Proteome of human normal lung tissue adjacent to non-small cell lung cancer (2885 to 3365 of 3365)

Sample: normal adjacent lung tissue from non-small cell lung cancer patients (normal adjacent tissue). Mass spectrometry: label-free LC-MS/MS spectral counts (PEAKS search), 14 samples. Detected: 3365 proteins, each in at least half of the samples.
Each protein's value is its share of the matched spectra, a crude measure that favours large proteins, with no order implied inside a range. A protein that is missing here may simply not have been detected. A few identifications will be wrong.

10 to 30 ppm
ABCB7 [O75027]; ABCC4 [O15439]; ABLIM3 [O94929]; ACY1 [Q03154]; ADI1 [Q9BV57]; ADIRF [Q15847]; ADISSP [Q9GZN8]; ADPRH [P54922]; ADRM1 [Q16186]; AGO2 [Q9UKV8]; AGO3 [Q9H9G7]; AGPAT3 [Q9NRZ7]; AGTRAP [Q6RW13]; AHR [P35869]; AKAP1 [Q92667]; AKT1 [P31749].
ALG5 [Q9Y673]; ALOX15B [O15296]; ALPL [P05186]; AMDHD2 [Q9Y303]; AMPD2 [Q01433]; ANKS1A [Q92625]; ANO10 [Q9NW15]; ANTXR2 [P58335]; AP1M2 [Q9Y6Q5]; AP1S1 [P61966]; APOD [P05090]; ARFGAP1 [Q8N6T3]; ARFGAP3 [Q9NP61]; ARHGAP12 [Q8IWW6]; ARHGAP21 [Q5T5U3]; ARHGAP35 [Q9NRY4].
ARHGAP9 [Q9BRR9]; ARHGEF10 [O15013]; ARID2 [Q68CP9]; ARL2 [P36404]; ARL6IP4 [Q66PJ3]; ARMCX3 [Q9UH62]; ARMH3 [Q5T2E6]; ASAP1 [Q9ULH1]; ASCC3 [Q8N3C0]; ASH2L [Q9UBL3]; ATE1 [O95260]; ATG4B [Q9Y4P1]; ATP1A2 [P50993]; ATP8A1 [Q9Y2Q0]; ATXN2L [Q8WWM7]; AUH [Q13825].
B3GLCT [Q6Y288]; BCKDK [O14874]; BCS1L [Q9Y276]; BICD2 [Q8TD16]; BLOC1S2 [Q6QNY1]; BLTP3B [A0JNW5]; BNIP2 [Q12982]; BPNT2 [Q9NX62]; BRIX1 [Q8TDN6]; BTD [P43251]; C1QA [P02745]; C4BPB [P20851]; C6orf132 [Q5T0Z8]; CAB39L [Q9H9S4]; CALHM5 [Q8N5C1]; CAMK1D [Q8IU85].
CAMP [P49913]; CAPN5 [O15484]; CARM1 [Q86X55]; CARS2 [Q9HA77]; CASKIN2 [Q8WXE0]; CASP10 [Q92851]; CAV2 [P51636]; CAVIN4 [Q5BKX8]; CCAR1 [Q8IX12]; CCDC186 [Q7Z3E2]; CD248 [Q9HCU0]; CD84 [Q9UIB8]; CD99L2 [Q8TCZ2]; CDA [P32320]; CDK6 [Q00534]; CEP170 [Q5SW79].
CERS2 [Q96G23]; CFHR2 [P36980]; CHI3L1 [P36222]; CHIT1 [Q13231]; CIB1 [Q99828]; CLASP1 [Q7Z460]; CLCC1 [Q96S66]; CLIP2 [Q9UDT6]; CLN3 [Q13286]; CLPB [Q9H078]; CLTB [P09497]; CLYBL [Q8N0X4]; CNDP1 [Q96KN2]; COG1 [Q8WTW3]; COG8 [Q96MW5]; COL15A1 [P39059].
COPS7A [Q9UBW8]; COQ3 [Q9NZJ6]; COQ5 [Q5HYK3]; CPSF2 [Q9P2I0]; CPSF3 [Q9UKF6]; CPSF7 [Q8N684]; CRAT [P43155]; CRYBG3 [Q68DQ2]; CRYZL1 [O95825]; CSNK1A1/CSNK1A1L [P48729]; CSNK2A2 [P19784]; CTBP2 [P56545]; CTDP1 [Q9Y5B0]; CUL4B [Q13620]; CYBC1 [Q9BQA9]; DAAM2/DAAM1 [Q86T65].
DCUN1D3 [Q8IWE4]; DENND3 [A2RUS2]; DLGAP4 [Q9Y2H0]; DMBT1 [Q9UGM3]; DNAJC5 [Q9H3Z4]; DNPH1 [O43598]; DOCK7 [Q96N67]; DOK2 [O60496]; DSG2 [Q14126]; DSP [P15924]; DTD1 [Q8TEA8]; EGLN1 [Q9GZT9]; EIF2B2 [P49770]; EIF2B3 [Q9NR50]; EIF2S2 [P20042]; EIF4G3 [O43432].
ENPP4 [Q9Y6X5]; EPS8L1 [Q8TE68]; ERBB2 [P04626]; ERBIN [Q96RT1]; ERI3 [O43414]; EXOC6 [Q8TAG9]; EXOSC7 [Q15024]; F10 [P00742]; FADD [Q13158]; FAHD2B/FAHD2A [Q6P2I3]; FAM3C [Q92520]; FAM98A [Q8NCA5]; FGD4 [Q96M96]; FHL5 [Q5TD97]; FIP1L1 [Q6UN15]; FKBP9 [O95302].
FLAD1 [Q8NFF5]; FNBP1L [Q5T0N5]; FRMD8 [Q9BZ67]; GALK2 [Q01415]; GALNS [P34059]; GAS6 [Q14393]; GBA1 [P04062]; GET4 [Q7L5D6]; GGPS1 [O95749]; GIPC2 [Q8TF65]; GIPC3 [Q8TF64]; GLE1 [Q53GS7]; GLRX5 [Q86SX6]; GMPR [P36959]; GNPDA2 [Q8TDQ7]; GOLGA5 [Q8TBA6].
GOLIM4 [O00461]; GRAMD4 [Q6IC98]; GSDME [O60443]; GSTA1 [P08263]; GTF3C4 [Q9UKN8]; H1-10 [Q92522]; HBS1L [Q9Y450]; HDHD5 [Q9BXW7]; HECTD1 [Q9ULT8]; HERC4 [Q5GLZ8]; HIP1R [O75146]; HK2 [P52789]; HLA-H [P01893]; HSD11B1 [P28845]; HSD17B6 [O14756]; IDI1 [Q13907].
IGHV1-18 [A0A0C4DH31]; IGHV3-7 [P01780]; IGKV1D-33/IGKV1-33 [P01593]; IGKV3D-11/IGKV3-11 [A0A0A0MRZ8]; IGSF8 [Q969P0]; IKBIP [Q70UQ0]; IKBKB [O14920]; ILKAP [Q9H0C8]; INPP1 [P49441]; INPP5K [Q9BT40]; IPO8 [O15397]; IRF2BPL [Q9H1B7]; ISOC1 [Q96CN7]; ITGB6 [P18564]; ITIH5 [Q86UX2]; ITPRID2 [P28290].
JAM2 [P57087]; KBTBD11 [O94819]; KDELR2 [P33947]; KDM3B [Q7LBC6]; KIAA2013 [Q8IYS2]; KLC2 [Q9H0B6]; KPNA1 [P52294]; KRT5 [P13647]; LAMA3 [Q16787]; LARP7 [Q4G0J3]; LGALSL [Q3ZCW2]; LIG3 [P49916]; LPA [P08519]; LRCH3 [Q96II8]; LSM1 [O15116]; LUZP1 [Q86V48].
LYVE1 [Q9Y5Y7]; LZIC [Q8WZA0]; MACROH2A2 [Q9P0M6]; MAIP1 [Q8WWC4]; MAL2 [Q969L2]; MAN1A1 [P33908]; MAN2A1 [Q16706]; MAP2K3 [P46734]; MAP4K4 [O95819]; MAP7D1 [Q3KQU3]; MAPRE2 [Q15555]; MARCKSL1 [P49006]; MEMO1 [Q9Y316]; MFN2 [O95140]; MFSD10 [Q14728]; MICAL2 [O94851].
MID1 [O15344]; MOSPD2 [Q8NHP6]; MOV10 [Q9HCE1]; MOXD1 [Q6UVY6]; MRE11 [P49959]; MRPL45 [Q9BRJ2]; MRPS34 [P82930]; MRPS35 [P82673]; MRPS7 [Q9Y2R9]; MT-ND4 [P03905]; MTM1 [Q13496]; MXRA7 [P84157]; MYD88 [Q99836]; MYO5A [Q9Y4I1]; MYO6 [Q9UM54]; NADK2 [Q4G0N4].
NADSYN1 [Q6IA69]; NAT10 [Q9H0A0]; NCAM2 [O15394]; NCK2 [O43639]; NCKIPSD [Q9NZQ3]; NCOA7 [Q8NI08]; NDUFA4 [O00483]; NDUFA6 [P56556]; NDUFS5 [O43920]; NEBL [O76041]; NEDD1 [Q8NHV4]; NELFCD [Q8IXH7]; NKIRAS2 [Q9NYR9]; NLN [Q9BYT8]; NPNT [Q6UXI9]; NRAS [P01111].
NRBF2 [Q96F24]; NRDC [O43847]; NUB1 [Q9Y5A7]; NUBPL [Q8TB37]; NUDCD3 [Q8IVD9]; NUDT16 [Q96DE0]; NUP107 [P57740]; NUP54 [Q7Z3B4]; OMA1 [Q96E52]; OSBPL9 [Q96SU4]; OSTC [Q9NRP0]; OTUD4 [Q01804]; OTULIN [Q96BN8]; OTULINL [Q9NUU6]; PAG1 [Q9NWQ8]; PAIP1 [Q9H074].
PAK1 [Q13153]; PATJ [Q8NI35]; PBX1 [P40424]; PC [P11498]; PCIF1 [Q9H4Z3]; PDAP1 [Q13442]; PDE4DIP [Q5VU43]; PEAK1 [Q9H792]; PEF1 [Q9UBV8]; PEX5 [P50542]; PFDN2 [Q9UHV9]; PGP [A6NDG6]; PHF3 [Q92576]; PHYKPL [Q8IUZ5]; PI4K2A [Q9BTU6]; PIGT [Q969N2].
PIK3C2A [O00443]; PIK3R1 [P27986]; PIN4 [Q9Y237]; PIP4K2C [Q8TBX8]; PKP3 [Q9Y446]; PLBD2 [Q8NHP8]; PLCG1 [P19174]; PLEKHA5 [Q9HAU0]; PLEKHA7 [Q6IQ23]; PLGRKT [Q9HBL7]; PLIN2 [Q99541]; PLSCR3 [Q9NRY6]; PLTP [P55058]; PLXNA1 [Q9UIW2]; PLXNC1 [O60486]; PMVK [Q15126].
POLR2A [P24928]; POLR2C [P19387]; POLR2M [P0CAP2]; PPIG [Q13427]; PPIL1 [Q9Y3C6]; PPOX [P50336]; PPP1R18 [Q6NYC8]; PPP1R2 [P41236]; PPP2CA [P67775]; PRG4 [Q92954]; PRKAB1 [Q9Y478]; PRKCZ [Q05513]; PRKD2 [Q9BZL6]; PROZ [P22891]; PRPF3 [O43395]; PSMB7 [Q99436].
PSME3 [P61289]; PTGDS [P41222]; PTK2B [Q14289]; PTP4A2/PTP4A1 [Q12974]; PTPN13 [Q12923]; PTPRG [P23470]; PTPRM [P28827]; PTRH2 [Q9Y3E5]; PTX3 [P26022]; PYGM [P11217]; QTRT1 [Q9BXR0]; RAB11FIP5 [Q9BXF6]; RAB3D/RAB3C [O95716]; RAB4A [P20338]; RASSF2 [P50749]; RBBP5 [Q15291].
RBM26/RBM27 [Q5T8P6]; RBM3 [P98179]; RCN3 [Q96D15]; RDH13 [Q8NBN7]; RENBP [P51606]; RETN [Q9HD89]; RETREG2 [Q8NC44]; RETSAT [Q6NUM9]; RGS3 [P49796]; RIDA [P52758]; RING1 [Q06587]; RNASEL [Q05823]; RSL1D1 [O76021]; RXRA [P19793]; S100A14 [Q9HCY8]; S100A16 [Q96FQ6].
SAMD9 [Q5K651]; SARNP [P82979]; SART1 [O43290]; SBF1 [O95248]; SCFD2 [Q8WU76]; SDR16C5 [Q8N3Y7]; SEC11A [P67812]; SEC24A [O95486]; SELENOP [P49908]; SEPHS2 [Q99611]; SERPINB8 [P50452]; SF3A2 [Q15428]; SH3D19 [Q5HYK7]; SHANK3 [Q9BYB0]; SHBG [P04278]; SHOC2 [Q9UQ13].
SIDT2 [Q8NBJ9]; SIGLEC1 [Q9BZZ2]; SIRPA [P78324]; SIRT5 [Q9NXA8]; SLC1A5 [Q15758]; SLC2A3/SLC2A14 [P11169]; SLC38A10 [Q9HBR0]; SLC39A8 [Q9C0K1]; SLC4A2/SLC4A3 [P04920]; SLC7A5 [Q01650]; SLIRP [Q9GZT3]; SLTM [Q9NWH9]; SMAP1 [Q8IYB5]; SMARCB1 [Q12824]; SMARCE1 [Q969G3]; SNAP29 [O95721].
SNAPIN [O95295]; SNRPE [P62304]; SOWAHC [Q53LP3]; SP100 [P23497]; SPAG7 [O75391]; SPAST [Q9UBP0]; SPINT1 [O43278]; SPTLC1 [O15269]; SPTLC2 [O15270]; SRP9 [P49458]; SRR [Q9GZT4]; SSRP1 [Q08945]; STARD10 [Q9Y365]; STAU1 [O95793]; STK26 [Q9P289]; STK38L [Q9Y2H1].
STK39 [Q9UEW8]; STUB1 [Q9UNE7]; STX16 [O14662]; STX17 [P56962]; STX8 [Q9UNK0]; SUMO3/SUMO2/SUMO4 [P55854]; SUPT16H [Q9Y5B9]; SUPV3L1 [Q8IYB8]; SYAP1 [Q96A49]; SYMPK [Q92797]; SYNGR2 [O43760]; SYNJ2BP [P57105]; TACC2 [O95359]; TANGO2 [Q6ICL3]; TBC1D1 [Q86TI0]; TBC1D10B [Q4KMP7].
TBC1D2B [Q9UPU7]; TBC1D4 [O60343]; TBCE [Q15813]; TBP/TBPL2 [P20226]; TCEAL3 [Q969E4]; TCERG1 [O14776]; TERF2IP [Q9NYB0]; TFAM [Q00059]; TGFBRAP1 [Q8WUH2]; THOC7 [Q6I9Y2]; TIMM13 [Q9Y5L4]; TM9SF1 [O15321]; TMCO1 [Q9UM00]; TMEM192 [Q8IY95]; TMEM87A [Q8NBN3]; TNFAIP8L2 [Q6P589].
TOR1A [O14656]; TOR1B [O14657]; TOR4A [Q9NXH8]; TP53BP2 [Q13625]; TPRKB [Q9Y3C4]; TRADD [Q15628]; TRAPPC4 [Q9Y296]; TRAPPC8 [Q9Y2L5]; TRIM21 [P19474]; TRIM3 [O75382]; TRIO [O75962]; TRIP11 [Q15643]; TRIR [Q9BQ61]; TSC1 [Q92574]; TSC2 [P49815]; TSFM [P43897].
TUBGCP3 [Q96CW5]; U2SURP [O15042]; UBE2Q1 [Q7Z7E8]; UBE4B [O95155]; UBXN7 [O94888]; UNC93B1 [Q9H1C4]; USP19 [O94966]; VASN [Q6EMK4]; VPS26B [Q4G0F5]; VPS33B [Q9H267]; VPS37A [Q8NEZ2]; VPS41 [P49754]; VSIG4 [Q9Y279]; WAPL [Q7Z5K2]; WASL [O00401]; WDR13 [Q9H1Z4].
WDR26 [Q9H7D7]; WDR7 [Q9Y4E6]; WDR82 [Q6UXN9]; WIPI2 [Q9Y4P8]; WLS [Q5T9L3]; WTAP [Q15007]; XAB2 [Q9HCS7]; XPC [Q01831]; XPOT [O43592]; ZC3HAV1L [Q96H79]; ZCCHC8 [Q6NZY4]; ZFR [Q96KR1]; ZFYVE16 [Q7Z3T8]; ZNF638 [Q14966]; ZNFX1 [Q9P2E3]; ZPR1 [O75312].
ZRANB2 [O95218].